Title: Probable protein phosphatase 2C 27 (Os02g0799000), Oryza sativa

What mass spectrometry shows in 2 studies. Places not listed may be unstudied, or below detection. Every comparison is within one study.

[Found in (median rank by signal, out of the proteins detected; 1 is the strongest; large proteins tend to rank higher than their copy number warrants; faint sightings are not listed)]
• seed — rank 1600 of 6000 (1 study)

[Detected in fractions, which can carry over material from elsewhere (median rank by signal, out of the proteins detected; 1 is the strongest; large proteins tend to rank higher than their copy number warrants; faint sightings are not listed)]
• mature grain, starch granules — rank 160 of 1200 (1 study)

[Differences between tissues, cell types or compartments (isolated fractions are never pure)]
• Oryza sativa | seed vs leaf | 32× higher (n=3)